# Protein composition of cultured Trypanosoma erneyi epimastigotes (rows 1–337 of 1011)

Trypanosoma erneyi is a bat trypanosome in the subgenus Schizotrypanum, the group that also contains T. cruzi. Epimastigotes were cultured in liver infusion tryptose medium with fetal calf serum, collected in exponential growth, and their whole-cell proteins analysed by label-free mass spectrometry. Identifications relied on reference proteomes of T. cruzi, T. c. marinkellei and T. rangeli.

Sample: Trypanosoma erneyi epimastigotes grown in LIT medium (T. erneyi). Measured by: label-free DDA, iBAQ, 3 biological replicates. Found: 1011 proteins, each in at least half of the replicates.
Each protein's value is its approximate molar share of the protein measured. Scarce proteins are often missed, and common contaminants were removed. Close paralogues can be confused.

• Tc00.1047053506563.40 – Tubulin beta chain [P08562]  110000 ppm
• Tc00.1047053411235.9 – Tubulin alpha chain [Q27352]  91000 ppm
• TCDM_13771 – Histone H4 [V5BAE8]  90000 ppm
• TCDM_14033 – Histone H3 [V5BEW0]  44000 ppm
• Tc00.1047053511635.10 – Histone H2B [Q4CTD8]  43000 ppm
• Tc00.1047053487507.10 – Tryparedoxin peroxidase, putative [Q4CVR5]  37000 ppm
• KMP-11 – Kinetoplastid membrane protein 11 [Q9U6Z1]  31000 ppm
• CYP – Peptidyl-prolyl cis-trans isomerase [Q9U664]  19000 ppm
• Tc00.1047053508707.200 – Nucleoside diphosphate kinase [Q4E256]  17000 ppm
• H2A – Histone H2A [Q9U701]  16000 ppm
• MOQ_001461 – Glucose-regulated protein 78, putative [K2PB50]  16000 ppm
• Tc00.1047053506943.50 – Glyceraldehyde-3-phosphate dehydrogenase [Q4DCN9]  11000 ppm
• Tc00.1047053507681.150 – 40S ribosomal protein S24 [Q4DW38]  9100 ppm
• Tc00.1047053506213.80 – 60S ribosomal protein L17, putative [Q4DC23]  7900 ppm
• Tc00.1047053509105.140 – Heat shock protein 85, putative [Q4DBM7]  7500 ppm
• TCDM_14524 – Ribosomal protein L36 [V5BDJ2]  7200 ppm
• G5 – Elongation factor 1-alpha [B5U6U3]  6700 ppm
• Tc00.1047053510963.90 – Elongation factor 2, putative [Q4D3T1]  6500 ppm
• TCDM_14332 – 40S ribosomal protein S27 [V5BWH4]  6300 ppm
• Tcc2i18.5 – Putative 40S ribosomal protein S15 [Q8ST48]  6300 ppm
• Tc00.1047053503611.20 – Ribosomal protein L24, putative [Q4E078]  6300 ppm
• Tc00.1047053409117.20 – 40S ribosomal protein S14, putative [Q4D6I5]  6200 ppm
• Tc00.1047053509233.180 – ATP synthase subunit beta [Q4DTX7]  6100 ppm
• Tc00.1047053506925.120 – Eukaryotic translation initiation factor 5A [Q4E4N4]  5900 ppm
• TCDM_04067 – Enolase [V5BRU1]  5800 ppm
• HSP60 – Chaperonin HSP60, mitochondrial [Q95046]  5700 ppm
• Tc00.1047053508475.10 – Ribosomal protein S20, putative [Q4D6H7]  5600 ppm
• TCDM_07871 – Activated protein kinase C receptor homolog [V5BDQ2]  5100 ppm
• TCDM_06736 – Ubiquitin/ribosomal protein S27a [V5BBE1]  4700 ppm
• Tc00.1047053508551.20 – 40S ribosomal protein S12 [Q4CQG0]  4700 ppm
• TCDM_14426 – 40S ribosomal protein S26 [V5BQE2]  4400 ppm
• Tc00.1047053510241.50 – 60S ribosomal protein L10, putative [Q4DD50]  4300 ppm
• Tc00.1047053508197.10 – 60S ribosomal protein L11, putative [Q4CNF4]  4200 ppm
• Tc00.1047053506585.40 – Glucose-regulated protein 78, putative [Q4D620]  4200 ppm
• TCDM_14191 – Ribosomal protein L37 [V5BU68]  4000 ppm
• Tc00.1047053511181.100 – 60S ribosomal protein L2, putative [Q4DPQ8]  4000 ppm
• Tc00.1047053509683.117 – 40S ribosomal protein S4 [Q4D5P4]  3900 ppm
• Tc00.1047053511001.120 – 60S ribosomal protein L18a [Q4DZ31]  3800 ppm
• RpL7a – Ribosomal protein L7a-like protein [Q9BMP0]  3700 ppm
• Tc00.1047053506195.110 – Malate dehydrogenase [Q4DXL5]  3500 ppm
• O61084 – Putative malate dehydrogenase  3300 ppm
• Tc00.1047053506679.100 – 40S ribosomal protein S18, putative [Q4E093]  3300 ppm
• TCDM_14059 – U-rich RNA-binding protein UBP-2 [V5BNA6]  3300 ppm
• Tc00.1047053508827.79 – 40S ribosomal protein S17, putative [Q4DK39]  3300 ppm
• Tc00.1047053506405.149 – Ribosomal protein L21E (60S), putative [Q4DED2]  3300 ppm
• Tc00.1047053511237.60 – 40S ribosomal protein S33, putative [Q4D7C8]  3200 ppm
• Tc00.1047053511001.9/Tc00.1047053503635.59 – Small ribosomal subunit protein eS1B [Q4DZ41]  3200 ppm
• Tc00.1047053509151.140 – 60S ribosomal protein L23a, putative [Q4DI49]  3100 ppm
• RPL23 – Large ribosomal subunit protein uL14 [Q94776]  3100 ppm
• Tc00.1047053511903.110 – 40S ribosomal protein S8 [Q4DU83]  3100 ppm
• Tc00.1047053508355.250 – Large ribosomal subunit protein uL10 [P26796]  3000 ppm
• Tc00.1047053507837.50 – 40S ribosomal protein S11, putative [Q4D4L4]  3000 ppm
• Tc00.1047053510879.110 – Ribosomal protein L3, putative [Q4DJX1]  2900 ppm
• TCDM_05641 – Actin [V5BDL0]  2800 ppm
• Tc00.1047053510301.20 – Fructose-bisphosphate aldolase [Q4D0Q0]  2800 ppm
• Tc00.1047053509455.80 – GTP-binding nuclear protein [Q4DIB9]  2700 ppm
• Tc00.1047053504001.10 – DNA/RNA-binding protein Alba-like domain-containing protein [Q4CW23]  2700 ppm
• Tc00.1047053506211.160 – ADP,ATP carrier protein 1, mitochondrial, putative [Q4DYK2]  2700 ppm
• MOQ_001997 – Heat shock 70 kDa protein, mitochondrial, putative [K2NEV5]  2700 ppm
• Tc00.1047053508461.500 – 60S ribosomal protein L27A/L29, putative [Q4E4Q8]  2600 ppm
• TCDM_14216 – 40S ribosomal protein S5 [V5BRX6]  2600 ppm
• TCDM_00069 – Polyadenylate-binding protein [V5DUJ1]  2500 ppm
• Tc00.1047053506983.39 – Calpain-like cysteine peptidase, putative [Q4CYU3]  2500 ppm
• Tc00.1047053510101.30 – 60S ribosomal protein L28, putative [Q4E3Q5]  2500 ppm
• TCDM_00273 – 60S ribosomal protein L13 [V5BX72]  2400 ppm
• TCDM_00667 – 40S ribosomal protein S21 [V5BWF3]  2400 ppm
• TCDM_14382 – ACB domain-containing protein [V5BE16]  2400 ppm
• Tc00.1047053510769.49 – 40S ribosomal protein S6 [Q4DSU0]  2400 ppm
• TCDM_07580 – 14-3-3 protein [V5B9L7]  2300 ppm
• TCDM_14427 – 60S ribosomal protein L32 [V5ATH5]  2300 ppm
• Tc00.1047053504001.20 – DNA/RNA-binding protein Alba-like domain-containing protein [Q4CW22]  2200 ppm
• Tc00.1047053510761.14 – 60S ribosomal protein L26, putative [Q4DG45]  2200 ppm
• Tc00.1047053511585.190 – Probable eukaryotic initiation factor 4A [Q4E162]  2200 ppm
• MOQ_007824 – Adenosylhomocysteinase [K2MMQ6]  2100 ppm
• Tc00.1047053504037.30 – 60S ribosomal protein L12, putative [Q4CQ81]  2100 ppm
• Tc00.1047053504121.30 – 60S ribosomal protein L4, putative [Q4CQW2]  2100 ppm
• Tc00.1047053508479.340 – Succinate--CoA ligase [Q4E2I6]  2000 ppm
• Tc00.1047053506679.140 – 40S ribosomal protein S10, putative [Q4E088]  2000 ppm
• Tc00.1047053509499.14 – Tryparedoxin peroxidase, putative [Q4CX87]  2000 ppm
• Tc00.1047053508277.120 – Ribosomal protein S6, putative [Q4CQQ9]  2000 ppm
• Tc00.1047053504181.20 – 40S ribosomal protein S23, putative [Q4DTQ1]  2000 ppm
• Tc00.1047053511019.90 – Superoxide dismutase [Q4DI29]  2000 ppm
• TCF1 – 14-3-3 protein [Q6B9P5]  2000 ppm
• ppdk2 – Pyruvate, phosphate dikinase [Q9GN79]  1900 ppm
• Tc00.1047053503453.30 – 60S ribosomal protein L30, putative [Q4D8K4]  1900 ppm
• Tc00.1047053510879.20 – Ribosomal protein S19, putative [Q4DJY1]  1900 ppm
• Tc00.1047053508441.20 – Glycosomal phosphoenolpyruvate carboxykinase, putative [Q4DB81]  1800 ppm
• MOQ_004733 – Glycosomal malate dehydrogenase, putative [K2N085]  1800 ppm
• Tc00.1047053506297.330 – 40S ribosomal protein S15a, putative [Q4E0N6]  1800 ppm
• MOQ_003828 – ATP-dependent DEAD/H RNA helicase, putative [K2MZ11]  1800 ppm
• Tc00.1047053509671.80 – 60S ribosomal protein L5, putative [Q4CU61]  1800 ppm
• Tc00.1047053506559.470 – Ribosomal protein L35A, putative [Q4E581]  1700 ppm
• Tc00.1047053508153.400 – Serine/threonine protein kinase, putative [Q4E650]  1700 ppm
• Tc00.1047053506265.130 – Uncharacterized protein [Q4DT12]  1700 ppm
• Tc00.1047053511277.160 – Ribosomal protein [Q4E5H8]  1600 ppm
• TCDM_10134 – Glutamate dehydrogenase [O61083]  1600 ppm
• Tc00.1047053506577.54 – 60S ribosomal protein L6 [Q4DR87]  1600 ppm
• TCDM_07023 – ATPase alpha subunit [V5AVB0]  1600 ppm
• TCDM_00802 – Triosephosphate isomerase, glycosomal [P52270]  1600 ppm
• Tc00.1047053504433.10 – ADP-ribosylation factor 3, putative [Q4D2I4]  1600 ppm
• ZFP2a – Zinc finger protein [Q4JL71]  1600 ppm
• Tc00.1047053511277.290 – Aconitate hydratase [Q4E5G5]  1600 ppm
• TCDM_05015 – Cytochrome c oxidase subunit IV [V5BF65]  1600 ppm
• Tc00.1047053508543.30 – 40S ribosomal protein S9, putative [Q4DSJ7]  1500 ppm
• TCDM_07391 – Ribosomal protein L38 [V5DAL2]  1500 ppm
• TCDM_05955 – 2,3-bisphosphoglycerate-independent phosphoglycerate mutase [V5BM55]  1500 ppm
• Tc00.1047053511419.40 – Phosphoglycerate kinase [Q4D193]  1500 ppm
• Tc00.1047053510877.30 – DNA/RNA-binding protein Alba-like domain-containing protein [Q4DPV7]  1500 ppm
• NACA – NAC alpha [Q8MUQ9]  1400 ppm
• RPL18 – Large ribosomal subunit protein eL18 [Q4DZP2]  1400 ppm
• Tc00.1047053510163.20 – Elongation factor 1-gamma [P34715]  1400 ppm
• Tc00.1047053508503.20 – Cytochrome c oxidase subunit V, putative [Q4D214]  1300 ppm
• Tc00.1047053507689.40 – Glutamamyl carboxypeptidase, putative [Q4CYZ5]  1300 ppm
• TCDM_00508 – ADP,ATP carrier protein 1 [V5BWX9]  1300 ppm
• TCDM_13942 – Dynein light chain [V5BSX5]  1300 ppm
• Tc00.1047053508899.54 – Uncharacterized protein [Q4DMP7]  1300 ppm
• Tc00.1047053511323.40 – Histone H2A [Q4CY73]  1300 ppm
• Tc00.1047053503719.20 – 40S ribosomal protein SA [Q4CQU0]  1300 ppm
• Tc00.1047053508415.40 – ADP-ribosylation factor 1, putative [Q4D7Y8]  1200 ppm
• MOQ_006487 – 60S ribosomal protein L13a, putative [K2N4W9]  1200 ppm
• TCDM_00169 – Cystathione gamma lyase [V5DUQ5]  1200 ppm
• Tc00.1047053509141.40 – Mitochondrial outer membrane protein porin [Q4CSK6]  1200 ppm
• MOQ_004172 – Chaperonin containing t-complex protein, putative [K2MA70]  1100 ppm
• Tc00.1047053511545.20 – Ribosomal protein L27, putative [Q4DMS9]  1100 ppm
• Tc00.1047053507241.30 – Arginine kinase [O96507]  1100 ppm
• TCDM_13834 – 40S ribosomal protein S13 [V5BSE4]  1100 ppm
• TCH3 – Plasma membrane ATPase [O15637]  1100 ppm
• TCDM_03472 – Kinetoplast-associated protein [V5BT80]  1100 ppm
• Tc00.1047053510823.70 – Large ribosomal subunit protein P1 [P26643]  1100 ppm
• Tc00.1047053510121.20 – Phosphotransferase [Q4DQ27]  1100 ppm
• Tc00.1047053504163.40 – Fructose-bisphosphate aldolase [Q4D4S0]  1100 ppm
• MOQ_003341 – Enolase [K2N4D2]  1100 ppm
• RAB7 – GTP-binding protein [Q9XZK0]  1000 ppm
• Tc00.1047053506135.9 – Heat shock 70 kDa protein, putative [Q4DAZ6]  1000 ppm
• Tc00.1047053508461.410 – T-complex protein 1, eta subunit, putative [Q4E4R8]  980 ppm
• Tc00.1047053510821.60 – Ribonucleoprotein p18, mitochondrial, putative [Q4CZG5]  980 ppm
• Tc00.1047053508175.309 – 60S ribosomal protein L19, putative [Q4E2W6]  980 ppm
• TCDM_13852 – Ribosomal protein S29 [V5BGT2]  960 ppm
• Tc00.1047053509429.320 – Cruzipain [Q4E0J7]  950 ppm
• Tc00.1047053503899.20 – 40S ribosomal protein S16, putative [Q4DEK4]  940 ppm
• Tc00.1047053503833.40 – 40S ribosomal protein S2, putative [Q4DIZ9]  940 ppm
• Tc00.1047053506925.319 – Isocitrate dehydrogenase [Q4E4L7]  940 ppm
• TCDM_11669 – Trypanothione reductase [V5AJG2]  940 ppm
• PZFP1 – Poly-zinc finger protein 1 [O77233]  930 ppm
• TCDM_04204 – RNA helicase [V5B1V6]  900 ppm
• Tc00.1047053503781.90 – Universal minicircle sequence binding protein (UMSBP), putative [Q4D8U5]  900 ppm
• Tc00.1047053506835.30 – 60S ribosomal protein L9, putative [Q4DGQ2]  890 ppm
• Tc00.1047053504203.40 – Cytochrome-c oxidase [Q4CX49]  890 ppm
• Tc00.1047053506945.290 – Ribosomal protein L15 [Q4DJZ6]  890 ppm
• Tc00.1047053508693.50 – Amidinotransferase [Q4DTV8]  840 ppm
• TCDM_07607 – Nascent polypeptide-associated complex subunit beta [V5BE97]  800 ppm
• Tc00.1047053509733.170 – Transitional endoplasmic reticulum ATPase, putative [Q4DWB5]  780 ppm
• Tc00.1047053510105.230 – Glyceraldehyde-3-phosphate dehydrogenase [Q4DZT1]  780 ppm
• Tc00.1047053508537.10 – Glyceraldehyde 3-phosphate dehydrogenase, cytosolic, putative [Q4CLF1]  770 ppm
• Tc00.1047053506861.30 – Ldp23-like protein G1 [Q4CTR5]  770 ppm
• Tc00.1047053509583.4 – 60S ribosomal protein L44, putative [Q4CV79]  760 ppm
• Tc00.1047053507007.74 – Small nuclear ribonucleoprotein Sm-F, putative [Q4DH43]  750 ppm
• Tc00.1047053507681.20 – Succinate--CoA ligase [Q4DW49]  730 ppm
• Tc00.1047053504033.80 – Uncharacterized protein [Q4DR74]  720 ppm
• CALA2 – Calmodulin [P18061]  710 ppm
• Tc00.1047053510783.49 – Cytochrome c oxidase subunit 10, putative [Q4CZ48]  710 ppm
• Tc00.1047053506193.60 – Ascorbate-dependent peroxidase, putative [Q4D2P4]  710 ppm
• MOQ_006264 – Kinesin, putative [K2M4S3]  710 ppm
• Tc00.1047053509733.100 – Translation elongation factor 1-beta, putative [Q4DWC3]  690 ppm
• Tc00.1047053506593.19 – Ribosomal protein S7, putative [Q4CUC8]  690 ppm
• Tc00.1047053503899.110 – Glutathione peroxidase [Q4DEJ6]  680 ppm
• Tc00.1047053511181.50 – Mitochondrial processing peptidase, beta subunit, putative [Q4DPR3]  680 ppm
• TCDM_14509 – 40S ribosomal protein S15A [V5C1F5]  660 ppm
• Tc00.1047053511621.50 – SR RNA-binding protein [Q6XD84]  660 ppm
• TCDM_03380 – RNA-binding protein [V5BNY3]  650 ppm
• Tc00.1047053509539.50 – Small GTP-binding protein, putative [Q4D318]  640 ppm
• Tc00.1047053510669.20 – Gim5A protein, putative [Q4CR48]  630 ppm
• TCDM_05647 – RNA-binding protein [V5BDL5]  630 ppm
• TCDM_03483 – Flagellum targeting protein kharon1 [V5B3K7]  630 ppm
• Tc00.1047053511153.64 – Histone H2B [Q4DHB9]  630 ppm
• Tc00.1047053511283.10 – Nuclear segregation protein [Q4E2V9]  630 ppm
• sr1 – Serine-arginine rich protein 1 [Q95WZ9]  630 ppm
• Tc00.1047053503715.30 – Small GTP-binding protein Rab1, putative [Q4CZR0]  630 ppm
• TCDM_14322 – 60S ribosomal subunit protein L31 [V5C333]  620 ppm
• TCDM_06527 – Rab GDP dissociation inhibitor [V5BGJ6]  620 ppm
• TcP2beta – TcP2beta protein [Q26959]  610 ppm
• TCDM_05217 – T-complex protein 1 subunit gamma [V5BNS0]  610 ppm
• Tc00.1047053508739.60 – Histone H4 [Q4CMF1]  610 ppm
• TCDM_04244 – Proteasome subunit alpha type [V5BLX4]  590 ppm
• Tc00.1047053504109.160 – Electron transfer flavoprotein, putative [Q4DR32]  580 ppm
• TCDM_04366 – Mitochondrial DNA polymerase beta [V5BGW3]  570 ppm
• MOQ_002445 – Proteasome subunit beta [K2NXV3]  570 ppm
• Tc00.1047053507913.30 – Proliferating cell nuclear antigen [Q4CQ46]  570 ppm
• Tc00.1047053508719.70 – Flagellum targeting protein kharon1 [Q4D3F7]  570 ppm
• Tc00.1047053509831.36 – Mitochondrial RNA binding protein 1, putative [Q4D0R4]  570 ppm
• Tc00.1047053508209.100 – 10 kDa heat shock protein, putative [Q4DFB0]  570 ppm
• Tc00.1047053506201.39 – 25 kDa translation elongation factor 1-beta, putative [Q4DG86]  560 ppm
• MOQ_001012 – Glucose-regulated protein 78, putative [K2NLX4]  550 ppm
• MOQ_006107 – Chaperonin, putative,T-complex protein 1, theta subunit, putative [K2MWL1]  550 ppm
• Tc00.1047053510105.50 – Fibrillarin, putative [Q4DZU7]  540 ppm
• TCDM_04541 – Eukaryotic translation initiation factor 3 subunit [V5BQL6]  540 ppm
• Tc00.1047053508323.100 – I/6 autoantigen, putative [Q4DFL2]  530 ppm
• Tc00.1047053511725.250 – Chaperonin containing T-complex protein, putative [Q4DWG6]  530 ppm
• Tc00.1047053511735.79 – Translation machinery associated TMA7 [Q4CUQ3]  520 ppm, found in 2 of 3
• TCDM_13837 – H/ACA ribonucleoprotein complex subunit 3-like protein [Q6JZK2]  520 ppm
• TCDM_02068 – S-adenosylmethionine synthase [V5B756]  520 ppm
• Tc00.1047053511693.90 – Electron-transfer-flavoprotein, alpha polypeptide, putative [Q4DG52]  510 ppm
• Tc00.1047053509695.200 – T-complex protein 1 subunit delta [Q4DTP9]  510 ppm
• TCDM_08577 – Serine/threonine-protein kinase a [V5BC28]  510 ppm
• Tc00.1047053504575.15 – Ubiquinol-cytochrome C reductase, putative [Q4CT35]  500 ppm
• MOQ_002882 – NAD synthase, putative [Q4CPU6]  500 ppm
• Tc00.1047053508707.310 – Uncharacterized protein [Q4E246]  500 ppm
• Tc00.1047053511289.59 – HTH cro/C1-type domain-containing protein [Q4DD14]  500 ppm
• Tc00.1047053509161.60 – AMMECR1 domain-containing protein [Q4DBB6]  490 ppm
• Tc00.1047053506625.70 – RNA-binding protein, putative [Q4DUD5]  490 ppm
• Tc00.1047053506885.14 – Ribosomal protein L37 [Q4DXW6]  480 ppm
• Tc00.1047053507831.70 – Pyruvate dehydrogenase E1 component subunit alpha [Q4DI66]  480 ppm
• HSP70 – Heat shock 70 kDa protein [P05456]  480 ppm
• TCDM_13999 – Ribosomal protein L39 [V5BCD6]  470 ppm, found in 2 of 3
• TCDM_00499 – Fibrillarin [V5BS95]  470 ppm
• pfk – ATP-dependent 6-phosphofructokinase [V5DTU9]  470 ppm
• sdh – Succinate dehydrogenase [ubiquinone] flavoprotein subunit, mitochondrial [Q9U8Q2]  460 ppm
• TCDM_01987 – Phosphatase 2C [V5BSS7]  460 ppm
• Tc00.1047053504153.280 – Uncharacterized protein [Q4E2Q5]  460 ppm
• MOQ_009660 – Glycosomal phosphoenolpyruvate carboxykinase, putative [K2MWC4]  450 ppm
• Tc00.1047053510609.20 – Uncharacterized protein [Q4DJN0]  450 ppm
• Tc00.1047053507777.20 – Uncharacterized protein [Q4CUW6]  450 ppm
• Tc00.1047053509583.10 – Chaperonin TCP20, putative [Q4CPG3]  450 ppm
• Tc00.1047053503613.20 – Proteasome subunit alpha type [Q4CYK5]  440 ppm
• TCDM_14375 – Ribosomal protein S25 [V5BRV7]  440 ppm
• TCDM_03142 – Nucleolar protein [V5BK67]  440 ppm
• TCDM_00504 – Protein kinase [V5C1S0]  440 ppm
• MOQ_004028 – Mitochondrial processing peptidase, beta subunit, putative [K2NT88]  430 ppm
• TCDM_00519 – RNA-binding protein [V5BWY8]  430 ppm
• TCDM_08056 – Transaldolase [V5BHK0]  430 ppm
• MOQ_008779 – Glutamamyl carboxypeptidase, putative,metallo-peptidase, clan MH, family M18, putative [K2MJZ2]  420 ppm
• Tc00.1047053503945.10 – Eukaryotic translation initiation factor 1A, putative [V5AJP8]  420 ppm
• Tc00.1047053430605.29 – 40S ribosomal protein S3, putative [Q4CUL0]  420 ppm
• 6PGDH – 6-phosphogluconate dehydrogenase, decarboxylating [Q6WAT4]  420 ppm
• Tc00.1047053506025.50 – Vacuolar ATP synthase subunit B, putative [Q4D1S0]  420 ppm
• Tc00.1047053509979.90 – 60S ribosomal protein L35, putative [Q4E2E0]  420 ppm
• TCDM_14383 – Ubiquitin-conjugating enzyme-like protein [V5BRP1]  410 ppm
• Tc00.1047053506025.60 – 2-oxoglutarate dehydrogenase, E2 component, dihydrolipoamide succinyltransferase, putative [Q4D1R9]  410 ppm
• Tc00.1047053507611.370 – Protein disulfide-isomerase [Q4E3F7]  400 ppm
• Tc00.1047053506777.80 – Seryl-tRNA synthetase, putative [Q4DC68]  400 ppm
• TCDM_00505 – Aminopeptidase [V5BS99]  400 ppm
• TCDM_04053 – Eukaryotic translation initiation factor 5 [V5DIM8]  400 ppm
• Tc00.1047053509497.20 – Uncharacterized protein [Q4CMT5]  390 ppm
• TCDM_05764 – Eukaryotic translation initiation factor 2 subunit [V5DEC0]  390 ppm
• TCDM_01378 – 60S ribosomal protein L7 [V5DR72]  390 ppm
• Tc00.1047053504069.20 – Cytochrome C oxidase subunit VI, putative [Q4DAW5]  390 ppm
• Tc00.1047053508515.20 – Protein translation factor SUI1 homolog, putative [Q4DM75]  380 ppm
• TCDM_05262 – Uncharacterized protein [V5BNL1]  380 ppm
• Tc00.1047053511389.150 – Thiolase protein-like protein, putative [Q4DIT6]  380 ppm
• Tc00.1047053510859.17 – Nucleolar RNA-binding protein, putative [Q4D244]  380 ppm
• Tc00.1047053506605.59 – Adenosine 5-monophosphoramidase, putative [Q4DUX5]  370 ppm
• Tc00.1047053511575.60 – Isocitrate dehydrogenase [Q4DG65]  370 ppm
• Tc00.1047053506925.14 – Protein G4 [Q4E4P8]  370 ppm
• Tc00.1047053511025.70 – Chaperonin alpha subunit, putative [Q4DD37]  370 ppm
• Tc00.1047053506321.280 – Uncharacterized protein [Q4DYE0]  360 ppm
• TCDM_03925 – Mitochondrial RNA binding complex 1 subunit [V5BHU4]  360 ppm
• Tc00.1047053511903.40 – Hydroxymethylglutaryl-coenzyme A synthase N-terminal domain-containing protein [Q4DU88]  360 ppm
• Tc00.1047053503625.10 – Asparagine synthetase A, putative [Q4CRM4]  350 ppm
• Tc00.1047053510431.250 – Phosphoribosylpyrophosphate synthetase, putative [Q4DXW9]  350 ppm
• MOQ_000163 – Transketolase [K2NX47]  350 ppm
• TCDM_03402 – Reiske iron-sulfur protein [V5DKE1]  350 ppm
• TCDM_04530 – ATP-dependent RNA helicase [V5BGH6]  350 ppm
• MOQ_000480 – Pyruvate, phosphate dikinase [K2MVM1]  340 ppm
• TCDM_11062 – Chaperone DNAJ protein [V5B5S8]  340 ppm
• Tc00.1047053506989.190 – Lipophosphoglycan biosynthetic protein, putative [Q4DW89]  340 ppm
• MOQ_002429 – Glutamate dehydrogenase [K2N6Z1]  340 ppm
• TCDM_05540 – Cytoskeleton-associated protein CAP5.5 [V5DES7]  340 ppm
• Tc00.1047053505183.30 – Malic enzyme [Q4DJ68]  330 ppm
• Tc00.1047053511737.10 – Uncharacterized protein [Q4D5Z5]  330 ppm
• MOQ_006338 – Thiolase protein-like protein [K2MS10]  330 ppm
• TCDM_03948 – 2-oxoisovalerate dehydrogenase beta subunit [V5DIT8]  330 ppm
• Tc00.1047053506925.480 – Ribokinase [Q4E4K4]  330 ppm
• Tc00.1047053507775.50 – Proteasome endopeptidase complex [Q4CTU6]  330 ppm
• TCDM_14439 – Uncharacterized protein [V5B330]  330 ppm
• TCDM_02252 – Hslvu complex proteolytic subunit [V5DNH2]  330 ppm
• TCDM_01172 – C3H1-type domain-containing protein [V5BQG3]  330 ppm
• Tc00.1047053508265.100 – C2 domain-containing protein [Q4D770]  330 ppm
• Tc00.1047053508955.20 – BAR domain-containing protein [Q4CM92]  320 ppm
• Tc00.1047053511285.120 – ATP-dependent RNA helicase, putative [Q4DH96]  320 ppm
• Tcc44h21-2.9 – Putative Elongation factor Tu, mitochondrial [Q8T1Q0]  320 ppm
• Q6V7K7 – Peptidyl-prolyl cis-trans isomerase  310 ppm
• MOQ_005688 – Alanine aminotransferase, putative [K2M6C2]  310 ppm
• TCDM_04206 – Letm1 RBD domain-containing protein [V5DIA8]  310 ppm
• FUS1 – Ubiquitin-ribosomal protein eL40 fusion protein [P14795]  310 ppm
• Tc00.1047053509611.160 – Proteasome regulatory non-ATPase subunit, putative [Q4DK90]  300 ppm
• MOQ_001141 – Replication Factor A 28 kDa subunit, putative [K2NH19]  300 ppm
• MOQ_000207 – I/6 autoantigen, putative [K2MWH1]  300 ppm
• Tc00.1047053505683.10 – Methyltransferase [Q4CLW8]  300 ppm
• Tc00.1047053508323.60 – Centrin, putative [Q4DQ49]  290 ppm
• Tc00.1047053510065.30 – IgE-dependent histamine-releasing factor, putative [Q4CWM1]  290 ppm
• MOQ_001594 – 3,2-trans-enoyl-CoA isomerase, mitochondrial, putative [K2NKE1]  280 ppm
• Tc00.1047053508895.60 – RNA-binding protein, putative [Q4DCC6]  280 ppm
• Tc00.1047053506167.40 – Proteasome subunit alpha type-1 [P92188]  280 ppm
• TCDM_14305 – Uncharacterized protein [V5BNC2]  280 ppm
• Tc00.1047053511627.110 – Heat shock protein DnaJ, putative [Q4D832]  270 ppm
• A0A0M3NU21 – Superoxide dismutase B  270 ppm
• TCDM_13764 – Uncharacterized protein [V5D9F0]  270 ppm
• TCDM_00323 – Elongation initiation factor 2 alpha subunit [V5BSN3]  270 ppm
• MOQ_009235 – Nucleolar protein, putative [K2MXK4]  270 ppm
• Tc00.1047053509199.24 – Ribose 5-phosphate isomerase [Q4CQE2]  260 ppm
• Tc00.1047053508299.80 – Threonyl-tRNA synthetase, putative [Q4D9G6]  260 ppm
• Tc00.1047053507811.60 – Vesicle-associated membrane protein, putative [Q4DDN8]  260 ppm
• MOQ_004661 – Inosine-5-monophosphate dehydrogenase [K2NRC9]  250 ppm
• TCDM_01366 – C-1-tetrahydrofolate synthase [V5B9G8]  250 ppm
• TCDM_14000 – RRM domain-containing protein [V5BV73]  250 ppm
• Tc00.1047053505983.20 – Nucleosome assembly protein-like protein, putative [Q4CVR4]  250 ppm
• MOQ_005961 – Phosphoglycerate kinase [K2MT43]  250 ppm
• TCDM_07694 – Uncharacterized protein [V5D9X8]  250 ppm
• MOQ_005534 – Mitochondrial RNA-binding protein 2, putative,MRP2, putative,gBP25, putative [K2N7J0]  250 ppm
• Tc00.1047053511391.160 – Cytochrome c1, heme protein, mitochondrial, putative [Q4DU59]  250 ppm
• Tc00.1047053505999.90 – Phosphoglycerate kinase [Q4DNV8]  240 ppm
• Tc00.1047053504199.20 – P25-alpha [Q4CVJ1]  240 ppm
• Tc00.1047053511625.50 – Obg-like ATPase 1 [Q4DGJ5]  240 ppm
• TCDM_14246 – Uncharacterized protein [V5BLM9]  240 ppm
• Tc00.1047053508461.550 – Uncharacterized protein [Q4E4Q4]  240 ppm
• Tc00.1047053506859.90 – Prefoldin, putative [Q4DVG6]  240 ppm
• Tc00.1047053506883.69 – c-Myc-binding protein [Q4CSQ1]  230 ppm
• Tc00.1047053506945.240 – ATP synthase, epsilon chain, putative [Q4DX76]  230 ppm
• Tc00.1047053509717.90 – Short chain 3-hydroxyacyl-coa dehydrogenase, putative [Q4DMG1]  230 ppm
• Tc00.1047053504949.30 – Succinate dehydrogenase, putative [Q4CP05]  230 ppm
• TCDM_14357 – Coatomer zeta subunit [V5BSX4]  230 ppm
• TCDM_01248 – Glucose-regulated protein 78 [V5BZ53]  230 ppm
• Tc00.1047053507011.150 – Replication factor A protein 3 [Q4DUA2]  230 ppm
• TCDM_04261 – Guanine deaminase [V5BLN7]  230 ppm
• Tc00.1047053504425.60 – NADP-dependent alcohol hydrogenase, putative [Q4DFP0]  230 ppm
• Tc00.1047053511407.60 – Small GTP-binding protein Rab11, putative [Q4D7V7]  230 ppm
• MOQ_004887 – Aconitate hydratase [K2MVY5]  220 ppm
• TCDM_06407 – Acyl-CoA dehydrogenase [V5DCV2]  220 ppm
• TCDM_02077 – Protein mkt1 [V5BX20]  220 ppm
• Tc00.1047053511281.60 – Pyruvate kinase [Q4D9Z4]  220 ppm
• Tc00.1047053511589.230 – Eukaryotic translation initiation factor 3 subunit I [Q4DNQ4]  220 ppm
• Tc00.1047053510311.70 – 26S protease regulatory subunit, putative [Q4DTF6]  220 ppm
• EF-1alpha – Elongation factor 1-alpha [Q0IJY7]  220 ppm
• TCDM_04086 – Proteasome regulatory non-ATPase subunit 11 [V5BMB2]  220 ppm
• Tc00.1047053509243.30 – Calpain-like cysteine peptidase [Q4CVU6]  220 ppm
• TCDM_04248 – Proteasome subunit alpha type [V5B1X4]  210 ppm
• Tc00.1047053510943.33 – Fatty acyl CoA synthetase, putative [Q4DRU2]  210 ppm

Proteins carry the names of their orthologs in related trypanosomes, since no T. erneyi proteome was available for matching, so divergent proteins may be missed. Histone H4 is nearly as abundant as the tubulins here, and tryparedoxin peroxidase, the main peroxide-detoxifying enzyme of trypanosomatids, ranks just behind histones H4, H3 and H2B. Cytosolic ribosomal proteins make up much of the remaining top of the list.